== prs, Ribose-phosphate pyrophosphokinase in Pseudomonas aeruginosa ==

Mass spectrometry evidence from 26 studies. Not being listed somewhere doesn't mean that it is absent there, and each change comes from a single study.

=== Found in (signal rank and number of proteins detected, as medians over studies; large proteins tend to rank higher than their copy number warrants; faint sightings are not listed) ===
  cultured cells (Pseudomonas aeruginosa with Pseudomonas phage WCHPA-P1)	#230 of 3400 (1 study)
  cultured cells	#200 of 2500 (18 studies, middle half 150 to 290)
  intracellular in epithelial cells (Pseudomonas aeruginosa with Homo sapiens)	#260 of 4200 (1 study)
  cultured cells (Pseudomonas aeruginosa with Pseudomonas phage phiKZ)	#260 of 3000 (2 studies, 140 to 380)
  pellicle biofilm	#830 of 1800 (1 study)

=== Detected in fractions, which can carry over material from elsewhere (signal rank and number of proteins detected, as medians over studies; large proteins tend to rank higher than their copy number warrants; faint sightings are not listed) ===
  cultured cells, extracellular vesicles	#130 of 1500 (2 studies, 49 to 220)
  cultured cells, soluble fraction	#170 of 2200 (1 study)
  cultured cells, membranes	#360 of 3600 (1 study)
  cultured cells, cell surface	#240 of 930 (1 study)

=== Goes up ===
  Pseudomonas aeruginosa PA14 cultures | SsoPox W263I lactonase vs inactive SsoPox 5A8 | 2x (n=4)
  Pseudomonas aeruginosa PA14 cultures | SsoPox W263I plus GcL lactonases vs inactive SsoPox 5A8 | 1.8x (n=4)
  Pseudomonas aeruginosa UCBPP-PA14 cells in MOPS minimal medium | nutrient-replete growth vs 48 h nitrogen starvation | 3.3x (n=4)